Tubulin alpha chain (ZEAMMB73_Zm00001d013367), Zea mays

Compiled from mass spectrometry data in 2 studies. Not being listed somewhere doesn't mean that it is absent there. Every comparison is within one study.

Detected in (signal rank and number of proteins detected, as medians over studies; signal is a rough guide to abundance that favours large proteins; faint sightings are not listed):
* root (Zea mays with Herbaspirillum seropedicae) — #34 of 1000 (1 study)
* embryo — #120 of 1700 (1 study)
* callus — #930 of 1400 (1 study)

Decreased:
* callus induced from immature embryo (one month) vs immature embryo [callus induced in culture from immature zygotic embryos of maize Tuxpeño VS-535 vs immature zygotic embryos of maize Tuxpeño VS-535]: 5-fold (n=3)
* callus induced from mature embryo (one month) vs mature embryo [callus induced in culture from mature zygotic embryos of maize Tuxpeño VS-535 vs mature zygotic embryos of maize Tuxpeño VS-535]: 3.1-fold (n=3)